# Bos taurus ERAP1 Aminopeptidase [F1MU34]

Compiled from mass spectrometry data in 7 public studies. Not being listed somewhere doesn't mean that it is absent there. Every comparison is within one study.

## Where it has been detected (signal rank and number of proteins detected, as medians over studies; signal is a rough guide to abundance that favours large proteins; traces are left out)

  testis: #540 of 4400 (1 study)
  peripheral blood lymphocytes: #540 of 1900 (1 study)
  submandibular gland: #720 of 3100 (1 study)
  kidney: #1700 of 5200 (1 study)
  granulosa cells: #2300 of 4100 (1 study)
  anterior pituitary: #2600 of 3800 (1 study)
  arcuate nucleus: #3000 of 4300 (1 study)